DG 44:11

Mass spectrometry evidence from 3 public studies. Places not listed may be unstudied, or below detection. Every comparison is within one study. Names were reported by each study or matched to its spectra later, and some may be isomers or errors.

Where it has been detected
- kidney (Mus musculus) | 1 study
- inguinal adipose tissue (Mus musculus) | 1 study
- perigonadal adipose tissue (Mus musculus) | 1 study

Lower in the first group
- isoproterenol-induced myocardial ischemia vs control — plasma of male Sprague-Dawley rats — 2× (n=6)